dnj-13 – DnaJ homolog subfamily B member 13, Caenorhabditis elegans [Q20774]

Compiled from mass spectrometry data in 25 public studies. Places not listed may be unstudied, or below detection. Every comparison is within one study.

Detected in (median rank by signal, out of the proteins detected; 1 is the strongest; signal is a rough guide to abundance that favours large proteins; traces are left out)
  young adult — rank 700 of 4900 (3 studies, 520 to 800)
  whole animal — rank 830 of 4700 (4 studies, 760 to 870)
  gonad — rank 660 of 2500 (1 study)
  whole organism — rank 880 of 4100 (6 studies, 250 to 1300)
  whole body — rank 1100 of 5100 (5 studies, 520 to 1200)
  embryo — rank 740 of 1900 (1 study)
  L4 larva — rank 880 of 1700 (1 study)
  larva — rank 1200 of 3300 (1 study)
  dauer larva — rank 1300 of 3100 (1 study)
  whole worm — rank 940 of 1400 (1 study)
  intestine — rank 1200 of 2100 (1 study)
  adult worm — rank 1200 of 2100 (1 study)

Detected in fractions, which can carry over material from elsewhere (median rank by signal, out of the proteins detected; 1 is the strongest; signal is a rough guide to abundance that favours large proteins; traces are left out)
  whole animal, insoluble fraction — rank 840 of 3900 (1 study)
  whole animal, polysomes — rank 750 of 2900 (1 study)
  whole-animal lysate, soluble fraction — rank 1000 of 4000 (1 study)

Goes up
  insoluble fraction of lysate from non-synchronized hsp-17 deletion Caenorhabditis elegans heated at 37 °C | added Sip1 vs no added chaperone | 3.3-fold (n=4)
  whole adult C. elegans worms | day 5 vs day 1 of adulthood, wild type | 1.6-fold (n=4)

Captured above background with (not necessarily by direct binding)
  GFP-Trap pull-downs from Caenorhabditis elegans | GCN-1 pull-down vs N2 control | quantified only in GCN-1 IP (n=3)
  oligo(dT) pull-downs from young adult wild-type Caenorhabditis elegans worms | UV-crosslinked vs non-crosslinked oligo(dT) capture, wild type | 9.2-fold (n=2)

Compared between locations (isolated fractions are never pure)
  Caenorhabditis elegans | gonad vs intestine, single-worm tissue | 2.9-fold higher (n=6)
  Caenorhabditis elegans | gonad vs intestine, tissue pooled from five worms | 2.6-fold higher (n=4)
  Caenorhabditis elegans | gonad vs intestine | 4.8-fold higher (n=3)